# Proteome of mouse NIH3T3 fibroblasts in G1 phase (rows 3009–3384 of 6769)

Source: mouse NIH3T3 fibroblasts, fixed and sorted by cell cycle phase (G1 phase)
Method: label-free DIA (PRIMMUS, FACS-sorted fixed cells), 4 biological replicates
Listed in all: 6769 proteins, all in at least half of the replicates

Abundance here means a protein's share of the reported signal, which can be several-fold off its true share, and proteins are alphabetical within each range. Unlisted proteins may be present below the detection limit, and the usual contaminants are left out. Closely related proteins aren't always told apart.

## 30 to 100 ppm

Aars2
Abcc1
Acsl1
Acsl3
Actr1b
Adam9
Afg2a
Agap3
Aif1l
Akt2
Aldh3a2
Amdhd2
Ano6
Aoc3
App
Aqr
Arhgap35
Arhgef6
Arid2
Armc10
Asap1
Ascc2
Ascc3
Asrgl1
Atg2b
Auh
Babam1
Bag5
Bcl10
Bcl2l1
Bcl2l13
Bloc1s4
Brd2
Carnmt1
Casp6
Casp8
Ccdc12
Ccdc22
Ccdc25
Ccnk
Cda
Cdc27
Cdc40
Cdk17
Cdk5rap3
Cetn2
Cfap36
Chd1
Chd8
Chtop
Chuk
Ciao2b
Cit
Cnot10
Cnot4
Cnot9
Cpq
Ctr9
Cttnbp2nl
Cybc1
Dctd
Dctn4
Dcun1d1
Ddx31
Ddx41
Ddx51
Degs1
Dennd4c
Dido1
Dmap1
Dmd
Ecd
Echdc1
Eed
Eefsec
Efhd2
Enoph1
Ep300
Epb41
Epb41l1
Epha2
Ercc6l
Exoc2
Exoc5
Exosc2
Exosc9
Fam3c
Fbxw8
Fcf1
Fcho2
Fhl1
Ftsj1
Fundc2
Galnt1
Gatd1
Gclc
Gipc1
Gmppb
Gmpr2
Gnl3l
Grb7
Grk2
Gtf2e1
Gtf2e2
Hagh
Hccs
Hexa
Hibch
Hip1r
Hira
Hnrnph2
Hsbp1
Hsdl2
Ints3
Ints6
Ints7
Ints8
Ipo8
Isy1
Itprip
Itsn2
Jmjd6
Jpt1
Jun
Jund
Keap1
Kgd4
Kifbp
Knop1
Lemd3
Ltbp3
Ltn1
Ly75
Lypla2
Lzic
Mapre2
Mark2
Mark3
Mcfd2
Mcmbp
Mecr
Med1
Mfge8
Mlf2
Mnat1
Mndal
Morc1
Morc2a
Mpst
Mre11
Mrpl1
Mrpl15
Mrpl4
Mrpl48
Mrps18b
Mrps35
Mrps7
Mrps9
Mrtfb
Mtf2
Naa30
Naa40
Nagk
Nbn
Nceh1
Ndufa9
Ndufb1
Ndufv1
Nedd1
Nek9
Nelfa
Nelfcd
Nf1
Nfatc2ip
Nfib
Ngdn
Nipbl
Noc4l
Nol9
Nr3c1
Nsd2
Nt5dc3
Nudt16l1
Nudt4
Numbl
Ogfod3
Ovca2
Parn
Parvb
Pdcl
Pdxk
Pex5
Pfkp
Phactr4
Phf6
Phip
Pi4k2a
Pitpnm1
Plcg1
Polr2i
Ppil4
Ppip5k2
Ppm1a
Ppp5c
Prkci
Prkra
Prr14
Psme4
Ptgfrn
Ptgr3
Ptpmt1
Ptprf
Pus10
Q3U6N9, UPF0488 protein C8orf33 homolog
Rab24
Rabl6
Rbpms
Relch
Reps1
Rfx1
Rif1
Rnf214
Rprd1a
Rps6ka1
Rps6ka4
Rrp7a
Rsl24d1
Rtf1
Saal1
Scd2
Septin5
Serpinf1
Setd2
Setd3
Sh2d3c
Sh3glb2
Slc1a4
Slc1a5
Slc29a1
Smarcd1
Smyd2
Snrnp27
Sorbs1
Spats2
Steap1
Stk38
Stk4
Stn1
Stom
Stxbp1
Stxbp5
Syf2
Tab1
Taco1
Taf5
Taok1
Tbc1d10a
Tbce
Tbl2
Tcf25
Thbs1
Thumpd3
Timm8b
Tln2
Tmc8
Tmem30a
Tmx2
Tollip
Tox4
Trappc4
Trim3
Trip6
Trmt10a
Tsen34
Ttyh3
Tubb2b
Tubb3
Tubgcp3
Tulp3
Tut1
Ube2s
Ube3c
Vps13c
Vps50
Vps52
Vps53
Wasf1
Washc2
Washc4
Wbp4
Wdhd1
Wdr11
Wdr4
Wdr55
Wdr75
Wtap
Ythdc2
Znf281
Znf598

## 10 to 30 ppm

Actr10
Ak6
Arhgef40
Atp6v0a1
Bnip1
Bub1b
Capn6
Ccdc43
Cdc42bpa
Cenpe
Clasp1
Commd7
Cplx2
Creb1
Cul4a
Cwf19l1
Dhodh
Dock11
Dohh
Dvl3
Eif2s3y
Eri1
Gcc1
Ggps1
Golim4
Gtf3c1
Haus4
Hdac7
Heatr6
Hps6
Ikbip
Impdh1
Junb
Klhl9
L3hypdh
Lars2
Lpcat1
Lrp1b
Lrrc41
Mex3d
Mrgbp
Ncor2
Nfkbia
Nubpl
Nup188
Odr4
Oxr1
Pef1
Ppp1r12c
Prkcd
Q9CWU4, UPF0690 protein C1orf52 homolog
Rabep1
Rabep2
Rabgap1
Rbm27
Rhbdd1
Rock1
Sdc1
Sdhaf2
Sipa1
Sod1
Sorbs2
Sptlc1
Thoc5
Tor1aip2
Trmt6
Ube2r2
Uprt
Urb1
Usp8
Vps37b
Wbp2
Xrcc1
Zc3h4
Zfp36l2
Zmat2
Zmynd11